# JEQ12_002867 (Aminopeptidase) in Ovis aries

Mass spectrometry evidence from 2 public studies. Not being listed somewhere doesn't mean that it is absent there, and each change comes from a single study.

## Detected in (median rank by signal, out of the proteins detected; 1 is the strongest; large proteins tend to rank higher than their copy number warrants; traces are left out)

liver [rank 630 of 4800 (1 study)]

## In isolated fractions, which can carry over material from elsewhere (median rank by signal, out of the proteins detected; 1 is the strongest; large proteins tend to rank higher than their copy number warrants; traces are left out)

amniotic epithelial cells, microvesicle-depleted culture medium [rank 490 of 2100 (1 study)]
amniotic epithelial cells, culture medium [rank 530 of 2400 (1 study)]